**Cavia porcellus ACADVL (Uncharacterized protein)**

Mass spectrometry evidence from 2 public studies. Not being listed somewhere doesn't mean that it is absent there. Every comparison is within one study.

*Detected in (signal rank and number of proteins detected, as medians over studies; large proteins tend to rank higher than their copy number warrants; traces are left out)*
* choroid [no. 360 of 6700 (1 study)]
* sclera [no. 1000 of 6100 (1 study)]
* cochlea [no. 580 of 1300 (1 study)]
* retina [no. 1400 of 6600 (1 study)]